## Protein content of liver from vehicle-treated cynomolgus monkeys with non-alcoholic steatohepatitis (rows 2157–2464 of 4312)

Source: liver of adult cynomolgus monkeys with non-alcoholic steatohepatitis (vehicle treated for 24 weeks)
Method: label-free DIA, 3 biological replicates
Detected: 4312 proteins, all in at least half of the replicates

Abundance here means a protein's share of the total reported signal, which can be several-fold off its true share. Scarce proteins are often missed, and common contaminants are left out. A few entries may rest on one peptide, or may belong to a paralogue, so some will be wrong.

SNRNP200 (Uncharacterized protein) [A0A2K5X457]: 21 ppm; EHD4 (Uncharacterized protein) [A0A2K5W1H8]: 21 ppm; NLRX1 (NACHT domain-containing protein) [A0A2K5TWK0]: 21 ppm; UPF1 (Uncharacterized protein) [A0A2K5WJA9]: 21 ppm; MLYCD (Uncharacterized protein) [A0A2K5X6U9]: 21 ppm; SERBP1 (HABP4_PAI-RBP1 domain-containing protein) [A0A2K5X0G7]: 21 ppm; PMPCB (Mitochondrial-processing peptidase subunit beta) [A0A2K5TSZ1]: 21 ppm; CHMP7 (Uncharacterized protein) [A0A2K5UUK0]: 21 ppm, detected in 2 of 3; A0A2K5V2T4 (Arachidonate--CoA ligase): 21 ppm; EGM_16610 (DAO domain-containing protein) [A0A2K5VKT4]: 21 ppm; A0A2K5UZI7 (FGGY_N domain-containing protein): 21 ppm; PHKA2 (Phosphorylase b kinase regulatory subunit) [A0A2K5VLC1]: 21 ppm; ETNK2 (Uncharacterized protein) [A0A2K5X8E4]: 21 ppm; HDAC1 (Histone deacetylase) [A0A2K5U8T1]: 21 ppm; CDH1 (Uncharacterized protein) [A0A2K5V299]: 21 ppm; A0A2K5UHU1 (Conserved oligomeric Golgi complex subunit 1): 21 ppm; LPGAT1 (PlsC domain-containing protein) [A0A2K5U9B7]: 21 ppm; EGM_04595 (Rho-related GTP-binding protein RhoB) [G7PLP5]: 21 ppm; EGM_07079 (Guanine deaminase) [A0A2K5V8Q6]: 21 ppm; SKP1 (S-phase kinase-associated protein 1) [Q4R5B9]: 21 ppm; ERGIC2 (Endoplasmic reticulum-Golgi intermediate compartment protein) [A0A2K5VVV1]: 21 ppm; PPP2R1B (Uncharacterized protein) [A0A2K5WT65]: 21 ppm; THADA (DUF2428 domain-containing protein) [A0A2K5UJK6]: 21 ppm; PFAS (Glutamine amidotransferase type-1 domain-containing protein) [A0A2K5U000]: 21 ppm; EGM_03854 (PDZ domain-containing protein) [G7PJ73]: 21 ppm; EGM_11223 (Carboxypeptidase N subunit 2) [G7NYR1]: 21 ppm; COQ5 (2-methoxy-6-polyprenyl-1,4-benzoquinol methylase, mitochondrial) [A0A2K5WL38]: 21 ppm; WDR77 (WD_REPEATS_REGION domain-containing protein) [A0A2K5UNI3]: 21 ppm; ERO1A (Uncharacterized protein) [A0A2K5UA12]: 21 ppm; TOR1AIP2 (Uncharacterized protein) [A0A2K5X0X5]: 21 ppm.
A0A2K5VQR8 (Complement C1s): 20 ppm; EGM_13106 (Ubiquitin-like domain-containing protein) [G7P218]: 20 ppm; PCNA (Proliferating cell nuclear antigen) [P61258]: 20 ppm; EIF2B3 (Translation initiation factor eIF2B subunit gamma) [Q4R6T3]: 20 ppm; RAD23A (Uncharacterized protein) [A0A2K5W9Q8]: 20 ppm; EGM_16917 (SERPIN domain-containing protein) [G7PBE3]: 20 ppm; NDUFC2 (NADH dehydrogenase [ubiquinone] 1 subunit C2) [Q8SPI4]: 20 ppm; EGM_13921 (Nitroreductase domain-containing protein) [G7P4Y9]: 20 ppm; ARL3 (Uncharacterized protein) [G7PDV4]: 20 ppm; A0A2K5UVI8 (Reticulophagy regulator family member 3): 20 ppm; CYP39A1 (Uncharacterized protein) [A0A2K5UIB6]: 20 ppm; UCHL5 (Ubiquitin carboxyl-terminal hydrolase) [A0A2K5U3N1]: 20 ppm; A0A2K5W6B7 (LRRcap domain-containing protein): 20 ppm; ATPAF2 (Uncharacterized protein) [G7PTT0]: 20 ppm; EGM_14713 (ELMO domain-containing protein) [A0A2K5WTR6]: 20 ppm; PCSK6 (Uncharacterized protein) [A0A2K5V525]: 20 ppm; NAMPT (Nicotinamide phosphoribosyltransferase) [A0A2K5ULM8]: 20 ppm; EGM_07168 (Periodontal ligament-associated protein 1) [G7PSP9]: 20 ppm; SUGT1 (Uncharacterized protein) [A0A2K5VAP2]: 20 ppm; NUCB1 (EF-hand domain-containing protein) [A0A2K5W856]: 20 ppm; PGP (Uncharacterized protein) [A0A2K5VRZ2]: 20 ppm; VPS4B (Uncharacterized protein) [A0A2K5VZL5]: 20 ppm; KIF5B (Kinesin-like protein) [G7PEP7]: 20 ppm; I7G9N5 (Macaca fascicularis brain cDNA clone: QorA-12575, similar to human HT014 (HT014), mRNA, RefSeq: NM_020362.2): 20 ppm; LUC7L3 (Uncharacterized protein) [A0A2K5UXX8]: 20 ppm, detected in 2 of 3; DHCR24 (Delta(24)-sterol reductase) [Q60HC5]: 20 ppm, detected in 2 of 3; RAB8A (Ras-related protein Rab-8A) [Q4R5P1]: 20 ppm; MDP1 (Uncharacterized protein) [A0A2K5VH52]: 20 ppm; ISOC1 (Isochorismatase domain-containing protein) [A0A2K5VIT7]: 20 ppm; GALNT2 (Polypeptide N-acetylgalactosaminyltransferase) [A0A2K5VG62]: 20 ppm.
PLCB3 (1-phosphatidylinositol 4,5-bisphosphate phosphodiesterase) [A0A2K5VQX2]: 20 ppm; EGM_05767 (Protein lin-7 homolog) [A0A2K5VUH7]: 20 ppm; A0A2K5W6X4 (Diablo IAP-binding mitochondrial protein): 20 ppm; NARS2 (AA_TRNA_LIGASE_II domain-containing protein) [G7PNC1]: 20 ppm; UAP1 (Uncharacterized protein) [A0A2K5W145]: 20 ppm; EGM_15041 (NADH-ubiquinone oxidoreductase 18 kDa subunit) [G7P7H7]: 20 ppm; RAB1B (Ras-related protein Rab-1B) [Q4R8X3]: 19 ppm; EGM_02733 (PHD finger protein 5A) [G7PFN3]: 19 ppm; TNS3 (Uncharacterized protein) [A0A2K5X3V5]: 19 ppm; SCAF8 (Uncharacterized protein) [A0A2K5V416]: 19 ppm; ACBD5 (Acyl-CoA-binding domain-containing protein 5) [A0A2K5W041]: 19 ppm; EGM_01413 (Serine/threonine-protein phosphatase 2A 56 kDa regulatory subunit) [A0A2K5WHQ3]: 19 ppm; ITGAM (VWFA domain-containing protein) [A0A2K5UU26]: 19 ppm; THNSL2 (Uncharacterized protein) [A0A2K5UFB8]: 19 ppm; EGM_05337 (Carnitine O-palmitoyltransferase 1, liver isoform) [G7PP51]: 19 ppm; RSL1D1 (Ribosomal L1 domain containing 1) [A0A2K5TRC7]: 19 ppm; EGM_10919 (Programmed cell death protein 10) [A0A2K5VRK1]: 19 ppm; A0A2K5TLT5 (J domain-containing protein): 19 ppm; A0A2K5VWA0 (MPN domain-containing protein): 19 ppm; EGM_10997 (COMM domain-containing protein) [A0A2K5W769]: 19 ppm; CRK (Uncharacterized protein) [A0A2K5X7X9]: 19 ppm; EGM_04819 (S1 motif domain-containing protein) [G7PM88]: 19 ppm; MAPK3 (Mitogen-activated protein kinase) [A0A2K5VXY8]: 19 ppm; A0A2K5VI03 (Phosphatidylinositol glycan anchor biosynthesis class T): 19 ppm; AGPAT3 (PlsC domain-containing protein) [A0A2K5TWY3]: 19 ppm; MAIP1 (Uncharacterized protein) [A0A2K5VRB2]: 19 ppm; SLC25A40 (Uncharacterized protein) [A0A2K5WGN4]: 19 ppm, detected in 2 of 3; VPS18 (Pep3_Vps18 domain-containing protein) [A0A2K5U7W3]: 19 ppm; CD302 (C-type lectin domain-containing protein) [G7PKN1]: 19 ppm, detected in 2 of 3; EGM_09258 (Solute carrier family 44 member 2) [G7PZD3]: 19 ppm.
EGM_19488 (Pyruvate kinase) [G8F6C0]: 19 ppm, detected in 2 of 3; IPO7 (Importin N-terminal domain-containing protein) [A0A2K5U4B4]: 19 ppm; MMAB (Corrinoid adenosyltransferase) [A0A2K5U5Z3]: 19 ppm; EGM_02920 (Triosephosphate isomerase) [G7PJN8]: 19 ppm, detected in 2 of 3; EGM_00664 (Iodothyronine deiodinase) [A0A2K5TJP7]: 19 ppm; CST3 (Cystatin domain-containing protein) [G7PH52]: 19 ppm; A0A2K5V9E9 (Rieske domain-containing protein): 19 ppm; RTN4IP1 (PKS_ER domain-containing protein) [A0A2K5VTM8]: 19 ppm; ESYT2 (Uncharacterized protein) [A0A2K5V7X0]: 19 ppm; AQP11 (Aquaporin) [A0A2K5TUZ0]: 19 ppm; EGFR (Receptor protein-tyrosine kinase) [A0A2K5WK39]: 19 ppm; SRRM1 (PWI domain-containing protein) [A0A2K5UL68]: 19 ppm; RAB5A (Ras-related protein Rab-5A) [P61271]: 19 ppm; HNRNPAB (Uncharacterized protein) [G7P717]: 19 ppm; SAFB (Uncharacterized protein) [A0A2K5WE40]: 19 ppm; EGM_11103 (VWFA domain-containing protein) [G7NY04]: 19 ppm; Mafa-DRA (MHC class II protein) [A0A0A8R5S8]: 19 ppm; CDS2 (Phosphatidate cytidylyltransferase) [A0A2K5X708]: 19 ppm; STUB1 (Uncharacterized protein) [A0A2K5VYR9]: 19 ppm; EGM_08897 (Signal peptidase complex catalytic subunit SEC11) [A0A2K5W4M2]: 19 ppm; EGM_01062 (BolA-like protein 1) [G7NTR8]: 19 ppm; SRRT (Uncharacterized protein) [A0A2K5VDU6]: 19 ppm; NSFL1C (Uncharacterized protein) [A0A2K5VJS2]: 19 ppm; PEX5 (TPR_REGION domain-containing protein) [A0A2K5U2K6]: 19 ppm; NAGLU (Uncharacterized protein) [A0A2K5X2U2]: 19 ppm; EGM_05676 (Rho GTPase-activating protein 1) [A0A2K5W3Q7]: 19 ppm; CPSF7 (RRM domain-containing protein) [A0A2K5TT78]: 19 ppm; NDUFB5 (NADH dehydrogenase [ubiquinone] 1 beta subcomplex subunit 5, mitochondrial) [Q4R4E0]: 19 ppm, detected in 2 of 3; COQ3 (Ubiquinone biosynthesis O-methyltransferase, mitochondrial) [A0A2K5WFL2]: 19 ppm, detected in 2 of 3; ERH (Enhancer of rudimentary homolog) [A0A2K5U2F3]: 19 ppm.
A5HLX2 (Proteasome subunit beta): 18 ppm; CD5L (Uncharacterized protein) [A0A2K5W535]: 18 ppm, detected in 2 of 3; SOAT2 (O-acyltransferase) [A0A2K5V656]: 18 ppm; TDRD7 (Uncharacterized protein) [A0A2K5W8A7]: 18 ppm; EGM_17285 (Putative LAG1-interacting protein) [A0A2K5UWH0]: 18 ppm; EGM_04312 (Lactamase_B domain-containing protein) [I7G6D8]: 18 ppm; KDSR (Uncharacterized protein) [G7PWX1]: 18 ppm; TM9SF2 (Transmembrane 9 superfamily member) [A0A2K5VMH3]: 18 ppm; EGM_16678 (zf-Tim10_DDP domain-containing protein) [A0A2K5TX31]: 18 ppm; HOOK3 (Calponin-homology (CH) domain-containing protein) [A0A2K5V974]: 18 ppm; MERTK (Uncharacterized protein) [A0A2K5V1H9]: 18 ppm; NAE1 (NEDD8-activating enzyme E1 regulatory subunit) [Q4R3L6]: 18 ppm; TCEA1 (Uncharacterized protein) [A0A2K5VWC8]: 18 ppm; PPP4R1 (WRNPLPNID domain-containing protein) [A0A2K5WPV5]: 18 ppm; TTC1 (TPR_REGION domain-containing protein) [A0A2K5TKR3]: 18 ppm; AGA (N(4)-(beta-N-acetylglucosaminyl)-L-asparaginase) [Q4R6C4]: 18 ppm; EGM_13644 (Cell division cycle 5-like protein) [G7P4R2]: 18 ppm; EGM_10266 (Vitamin K-dependent protein S) [A0A2K5VES4]: 18 ppm; G7NZ28 (Large ribosomal subunit protein uL29m): 18 ppm; CA2 (Macaca fascicularis brain cDNA clone: QtrA-15634, similar to human carbonic anhydrase II (CA2), mRNA, RefSeq: NM_000067.1) [I7GPE6]: 18 ppm, detected in 2 of 3; PSMD7 (MPN domain-containing protein) [A0A2K5WPJ1]: 18 ppm; PKP2 (Uncharacterized protein) [A0A2K5U582]: 18 ppm; COQ7 (5-demethoxyubiquinone hydroxylase, mitochondrial) [A0A2K5VUY7]: 18 ppm; A0A2K5TZA8 (Tenascin XB): 18 ppm; A0A2K5W829 (Actin-related protein 2/3 complex subunit): 18 ppm; EGM_13301 (Histone H1d) [G7P2L7]: 18 ppm; GNL1 (Guanine nucleotide-binding protein-like 1) [Q4R8D2]: 18 ppm; G7PLS1 (Tim44 domain-containing protein): 18 ppm; COL6A6 (Uncharacterized protein) [A0A2K5WGI6]: 18 ppm; Mafa (MHC class I heavy chain antigen) [E2FK81]: 18 ppm, detected in 2 of 3.
A0A2K5VAL7 (RanBD1 domain-containing protein): 18 ppm, detected in 2 of 3; CAPN2 (Calpain-2 catalytic subunit) [Q9GLG1]: 18 ppm; A0A2K5UUW5 (NAD(P)-bd_dom domain-containing protein): 18 ppm; PLXNB2 (Sema domain-containing protein) [A0A2K5VCB5]: 18 ppm; PF4 (C-X-C motif chemokine) [G7P5K8]: 18 ppm; MPI (Mannose-6-phosphate isomerase) [Q8HXX2]: 18 ppm; FBLN1 (Fibulin-1) [A0A2K5VCL7]: 18 ppm; PATL1 (PAT1 domain-containing protein) [A0A2K5WQ26]: 18 ppm; EGM_18231 (Cytochrome P450 family 2 subfamily C member 8) [G7PDL8]: 18 ppm; A0A2K5WZ55 (5'-AMP-activated protein kinase subunit gamma-1): 18 ppm; TOP1 (DNA topoisomerase I) [A0A2K5W1H4]: 18 ppm; EGM_12481 (Shwachman-Bodian-Diamond syndrome protein) [A0A2K5V3B1]: 18 ppm; AUP1 (CUE domain-containing protein) [A0A2K5TUR7]: 18 ppm; EGM_16650 (Galectin) [A0A2K5U233]: 18 ppm; ARSB (Sulfatase domain-containing protein) [A0A2K5WDQ3]: 18 ppm; EGM_13464 (1-acyl-sn-glycerol-3-phosphate acyltransferase) [G7P2Q6]: 18 ppm, detected in 2 of 3; TIAL1 (Uncharacterized protein) [A0A2K5W5W5]: 18 ppm; EGM_02579 (Splicing factor 3A subunit 1) [A0A2K5UZ38]: 18 ppm; EGM_06006 (Peptidyl-prolyl cis-trans isomerase) [G7PR21]: 18 ppm; ABI1 (Uncharacterized protein) [A0A2K5UYX9]: 18 ppm; EGM_03351 (11-cis retinol dehydrogenase) [G7PIF1]: 18 ppm; SLC25A22 (Uncharacterized protein) [A0A2K5X2D1]: 18 ppm; EGM_17028 (Ig-like domain-containing protein) [G7P8Z5]: 18 ppm; DHODH (Dihydroorotate dehydrogenase (quinone), mitochondrial) [A0A2K5VJ70]: 18 ppm; EGM_00474 (ADP-ribosylhydrolase ARH3) [A0A2K5WFG0]: 18 ppm; A0A2K5TVF2 (vesicle-fusing ATPase): 18 ppm; SNRPA1 (U2 small nuclear ribonucleoprotein A') [Q4R8Y8]: 18 ppm; RDH14 (Uncharacterized protein) [A0A2K5VZA9]: 18 ppm; PDPR (Uncharacterized protein) [A0A2K5VLQ5]: 18 ppm; EGM_08407 (Dolichyl-phosphate beta-glucosyltransferase) [G7PW14]: 18 ppm.
MRPS2 (Uncharacterized protein) [A0A2K5TW79]: 18 ppm; CERS2 (Uncharacterized protein) [A0A2K5WN20]: 18 ppm; EGM_14609 (Complement factor I) [G7P631]: 18 ppm; HSPH1 (Uncharacterized protein) [A0A2K5UIV5]: 18 ppm; RMDN1 (Uncharacterized protein) [A0A2K5VN39]: 18 ppm; G7Q045 (Delta tryptase): 18 ppm; SPRYD7 (B30.2/SPRY domain-containing protein) [A0A2K5VWD9]: 18 ppm; COMMD3 (COMM domain-containing protein) [A0A2K5VJB2]: 18 ppm; SSH3 (Uncharacterized protein) [A0A2K5TYZ4]: 17 ppm; YBX1 (CSD_1 domain-containing protein) [A0A2K5TKN7]: 17 ppm; EGM_09955 (Apoptosis regulator BAX) [A0A2K5V7Y8]: 17 ppm; MTM1 (Uncharacterized protein) [G7Q1W8]: 17 ppm; A0A2K5WY66 (Ribonuclease T2): 17 ppm; FARSA (AA_TRNA_LIGASE_II domain-containing protein) [A0A2K5UR77]: 17 ppm; CYP2J2 (Cytochrome P450 2J2) [A8CBQ8]: 17 ppm; DHFR (DHFR domain-containing protein) [A0A2K5VUB7]: 17 ppm; EGM_16843 (Aha1_N domain-containing protein) [G7PB34]: 17 ppm; EGM_07813 (Acetyl-CoA carboxylase 1) [A0A2K5VV73]: 17 ppm; HPRT1 (Hypoxanthine-guanine phosphoribosyltransferase) [Q6LDD9]: 17 ppm; EGM_12647 (Gamma-glutamylcyclotransferase) [A0A2K5V5W2]: 17 ppm; ECM1 (Uncharacterized protein) [G7NTT3]: 17 ppm; HNF4A (Uncharacterized protein) [A0A2K5V9Y1]: 17 ppm; A0A2K5UPV9 (IF rod domain-containing protein): 17 ppm; ITIH3 (Uncharacterized protein) [A0A2K5WPG0]: 17 ppm; HNRNPUL1 (Uncharacterized protein) [A0A2K5WFK5]: 17 ppm; A0A2K5UJJ3 (MICOS complex subunit): 17 ppm; MTCH2 (Mitochondrial carrier homolog 2) [A0A2K5W3S8]: 17 ppm; CHMP1A (Uncharacterized protein) [A0A2K5WKS4]: 17 ppm, detected in 2 of 3; A0A2K5WGW3 (Large ribosomal subunit protein uL23m): 17 ppm; EGM_07497 (Phosphoribosyl pyrophosphate synthase-associated protein 2) [G7PTT9]: 17 ppm.
EGM_00663 (Protein YIPF) [A0A2K5TMJ1]: 17 ppm; AIFM2 (Pyr_redox_2 domain-containing protein) [A0A2K5WDH4]: 17 ppm; ADSL (Adenylosuccinate lyase) [Q8HXY5]: 17 ppm; DERA (Uncharacterized protein) [A0A2K5U9U9]: 17 ppm; PROC (Uncharacterized protein) [A0A2K5VQK4]: 17 ppm; SEL1L (Fibronectin type-II domain-containing protein) [A0A2K5TQI7]: 17 ppm; PRKAR2B (Uncharacterized protein) [A0A2K5WX89]: 17 ppm; A0A2K5WEG8 (Rhomboid domain-containing protein): 17 ppm; PHPT1 (Uncharacterized protein) [A0A2K5X660]: 17 ppm; SLC4A1AP (FHA domain-containing protein) [A0A2K5WFG3]: 17 ppm; A0A2K5UXG5 (Protein phosphatase methylesterase 1): 17 ppm; EGM_08267 (Nuclear protein localization protein 4 homolog) [G7PT43]: 17 ppm; CPSF6 (RRM domain-containing protein) [G7PI05]: 17 ppm; EGM_04647 (Solute carrier family 35 member F6) [G7PLU1]: 17 ppm; RABGGTA (RabGGT_insert domain-containing protein) [A0A2K5UCG8]: 17 ppm; ATP2B4 (Calcium-transporting ATPase) [A0A2K5UGT1]: 17 ppm; N6AMT1 (MTS domain-containing protein) [G7P1M2]: 17 ppm; ALG11 (Uncharacterized protein) [A0A2K5V6U9]: 17 ppm; RTCA (RNA 3'-terminal phosphate cyclase) [Q4R3J0]: 17 ppm; A0A2K5TU80 (Alpha-endosulfine): 17 ppm, detected in 2 of 3; UBE3A (Ubiquitin-protein ligase E3A) [A0A2K5TLF3]: 17 ppm; PFDN2 (Uncharacterized protein) [A0A2K5V9W8]: 17 ppm; PLRG1 (WD_REPEATS_REGION domain-containing protein) [A0A2K5TWH6]: 17 ppm; G7PHU7 (MYG1 exonuclease): 17 ppm; SLC9A3R2 (NHERF family PDZ scaffold protein 2) [A0A2K5VMB7]: 17 ppm; UAP1L1 (Uncharacterized protein) [A0A2K5UVD2]: 17 ppm; ZNF713 (Small ribosomal subunit protein uS17m) [A0A2K5WMY2]: 17 ppm; RILPL1 (Uncharacterized protein) [A0A2K5VWC5]: 17 ppm, detected in 2 of 3; OGDHL (Transket_pyr domain-containing protein) [A0A2K5UXS3]: 17 ppm; TRIP12 (Uncharacterized protein) [A0A2K5W101]: 17 ppm.
A0A2K5X995 (PPM-type phosphatase domain-containing protein): 17 ppm; EGM_13526 (Peptidylprolyl isomerase) [G7P3A6]: 17 ppm; G7PHH7 (RNA-binding protein EWS): 17 ppm; EGM_13723 (BAG domain-containing protein) [A0A2K5VIQ7]: 17 ppm; PSMF1 (Uncharacterized protein) [A0A2K5U130]: 17 ppm; SPATA20 (Spermatogenesis-associated protein 20) [A0A2K5VMT2]: 17 ppm; UFD1 (Uncharacterized protein) [A0A2K5TNT9]: 17 ppm; EGM_09362 (NADH-ubiquinone oxidoreductase B18 subunit) [A0A2K5VGE4]: 17 ppm; CPA3 (Uncharacterized protein) [A0A2K5WCY7]: 17 ppm; FAF2 (UBX domain-containing protein) [A0A2K5WSW1]: 17 ppm; SUMF2 (FGE-sulfatase domain-containing protein) [A0A2K5VQN6]: 17 ppm; CHIT1 (Chitin-binding type-2 domain-containing protein) [A0A2K5VUR4]: 17 ppm; COMMD9 (COMM domain-containing protein) [A0A2K5W9H3]: 17 ppm; EGM_11119 (Raftlin) [A0A2K5VGS9]: 17 ppm; DUSP23 (TYR_PHOSPHATASE_2 domain-containing protein) [A0A2K5VHQ5]: 17 ppm; EGM_09150 (ATP-dependent Clp protease proteolytic subunit) [G7PYU1]: 17 ppm; CCAR2 (DBC1 domain-containing protein) [A0A2K5VNZ8]: 17 ppm; ARFGAP2 (Arf-GAP domain-containing protein) [A0A2K5UP33]: 17 ppm; EGM_01157 (Dolichol-phosphate mannosyltransferase subunit 3) [G7NV63]: 17 ppm; CAPRIN1 (Uncharacterized protein) [A0A2K5TJX7]: 17 ppm; UBXN1 (Uncharacterized protein) [A0A2K5VTQ9]: 17 ppm; EIF4G1 (Uncharacterized protein) [A0A2K5WFL9]: 17 ppm; EGM_08181 (GRAM domain-containing protein) [A0A2K5UWV0]: 17 ppm; EGM_06080 (Transmembrane protein 126A) [G7PND4]: 17 ppm; TXNRD1 (Uncharacterized protein) [A0A2K5VHF5]: 16 ppm; A0A2K5TZA0 (Guanine nucleotide-binding protein subunit gamma): 16 ppm; EGM_18125 (Heteroous nuclear ribonucleoprotein H3) [G7PDD0]: 16 ppm; PYCARD (Uncharacterized protein) [A0A2K5V7H6]: 16 ppm; A0A2K5TNT5 (Caspase 6): 16 ppm; MYO18A (Uncharacterized protein) [A0A2K5W878]: 16 ppm.
EGM_07751 (MRP-S23 domain-containing protein) [G7PUE5]: 16 ppm; PHKG2 (Protein kinase domain-containing protein) [A0A2K5WDF4]: 16 ppm; EGM_09124 (Perilipin) [Q4R784]: 16 ppm; EGM_00744 (Leucine-rich repeat-containing protein 40) [A0A2K5ULF4]: 16 ppm; ITGA5 (Integrin_alpha2 domain-containing protein) [A0A2K5W3Q2]: 16 ppm; EGM_01266 (WD_REPEATS_REGION domain-containing protein) [A0A2K5TM34]: 16 ppm; EGM_20437 (Guanine nucleotide exchange factor MSS4) [A0A2K5WI47]: 16 ppm; NOP58 (Nucleolar protein 58) [Q4R779]: 16 ppm; MAN1A1 (alpha-1,2-Mannosidase) [A0A2K5WX40]: 16 ppm; A0A2K5WE64 (CHCH domain-containing protein): 16 ppm; HSPBP1 (Hsp70-binding protein 1) [I7GHF5]: 16 ppm; EGM_14202 (GrpE protein homolog) [G7P574]: 16 ppm; CUL4A (CULLIN_2 domain-containing protein) [A0A2K5VIU5]: 16 ppm; A0A2K5UJS7 (Large ribosomal subunit protein eL39): 16 ppm; FARP1 (Uncharacterized protein) [A0A2K5X1N0]: 16 ppm; COPS8 (CSN8_PSD8_EIF3K domain-containing protein) [A0A2K5VJ34]: 16 ppm; ICAM1 (Uncharacterized protein) [A0A2K5UKF7]: 16 ppm; EIF2B5 (W2 domain-containing protein) [A0A2K5VUN2]: 16 ppm; I7GL48 (Acylphosphatase): 16 ppm; EGM_06755 (Elongator complex protein 1) [G7PRQ7]: 16 ppm; EGM_09459 (Peptidylprolyl isomerase) [G7PWZ7]: 16 ppm; EGM_12990 (ANK_REP_REGION domain-containing protein) [G7P0W7]: 16 ppm; LRBA (Uncharacterized protein) [A0A2K5WE16]: 16 ppm; EGM_11985 (COX assembly mitochondrial protein) [G7PZT3]: 16 ppm; ABCE1 (Uncharacterized protein) [A0A2K5TSR5]: 16 ppm; EMC7 (Endoplasmic reticulum membrane protein complex subunit 7) [Q4R5V2]: 16 ppm; PIK3R4 (Uncharacterized protein) [A0A2K5UQX3]: 16 ppm; EGM_07487 (Developmentally-regulated GTP-binding protein 2) [A0A2K5VLK6]: 16 ppm; RBM15 (Uncharacterized protein) [A0A2K5UN70]: 16 ppm, detected in 2 of 3; COL1A2 (Fibrillar collagen NC1 domain-containing protein) [A0A2K5VUJ7]: 16 ppm.
NLN (Peptidase_M3 domain-containing protein) [A0A2K5UX94]: 16 ppm; PZP (Uncharacterized protein) [A0A2K5W2C4]: 16 ppm; EGM_05266 (Glyco_18 domain-containing protein) [A0A2K5VN84]: 16 ppm; TMEM43 (Uncharacterized protein) [G7PIL4]: 16 ppm; COL1A1 (Uncharacterized protein) [A0A2K5WE66]: 16 ppm; A0A2K5U3A7 (Pribosyltran_N domain-containing protein): 16 ppm; EXOC2 (Exocyst complex component 2) [A0A2K5VT59]: 16 ppm; FXR2 (Uncharacterized protein) [A0A2K5VES1]: 16 ppm.